PTMA, Prothymosin alpha in Sus scrofa

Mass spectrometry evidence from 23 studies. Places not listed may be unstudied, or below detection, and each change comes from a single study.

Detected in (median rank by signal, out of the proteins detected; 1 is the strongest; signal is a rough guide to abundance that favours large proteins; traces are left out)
* endometrium — no. 89 of 5100 (1 study)
* pancreatic ductal organoids — no. 230 of 8300 (1 study)
* airway leukocytes — no. 150 of 2400 (1 study)
* peripheral blood mononuclear cells — no. 180 of 2800 (1 study)
* liver — no. 330 of 5600 (1 study)
* granulosa cells — no. 410 of 4300 (1 study)
* distal colon — no. 380 of 3200 (1 study)
* lung upper lobe — no. 370 of 2900 (1 study)
* skeletal muscle — no. 200 of 780 (1 study)
* lung — no. 520 of 4200 (2 studies, 510 to 540)
* pancreas — no. 650 of 6500 (2 studies, 480 to 810)
* cecum — no. 560 of 3500 (1 study)
* stomach pylorus — no. 560 of 3000 (1 study)
* right atrium — no. 820 of 5200 (1 study)
* duodenum — no. 690 of 3500 (1 study)
* right ventricle — no. 890 of 5000 (1 study)
* left atrium — no. 910 of 5200 (1 study)
* left ventricle — no. 890 of 5000 (1 study)
* ileum — no. 750 of 3300 (1 study)
* breast — no. 640 of 2200 (1 study)
* glomerulus — no. 520 of 1400 (1 study)
* lung lower lobe — no. 880 of 3200 (1 study)
* fermented sausage (Sus scrofa with Lactococcus lactis) — no. 710 of 1900 (1 study)
* proximal colon — no. 960 of 3500 (1 study)
* caudate nucleus — no. 1200 of 5100 (1 study)
* small intestine submucosa — no. 660 of 1300 (1 study)
* skeletal muscle — no. 1600 of 3000 (1 study)
* heart left ventricle — no. 1900 of 3500 (1 study)
* cerebral cortex — no. 2600 of 4600 (1 study)
* pituitary gland — no. 3300 of 6400 (1 study)

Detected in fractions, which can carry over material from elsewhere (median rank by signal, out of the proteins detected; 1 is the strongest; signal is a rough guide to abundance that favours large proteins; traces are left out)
* small intestine, extracellular matrix — no. 21 of 700 (1 study)
* stomach, extracellular matrix — no. 63 of 560 (1 study)
* kidney, cytosol — no. 360 of 1600 (1 study)

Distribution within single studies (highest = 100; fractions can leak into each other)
* distal colon 100, proximal colon 91, jejunum 37

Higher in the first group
* skeletal muscle (tibialis cranialis) of 3.5-month-old pigs; Duchenne muscular dystrophy model (DMD exon 52 deletion) vs wild type: 2.2x (n=3)

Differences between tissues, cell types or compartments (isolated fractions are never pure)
* gastrointestinal mucus of adult pig; jejunum vs proximal colon: 2.3x lower (n=3)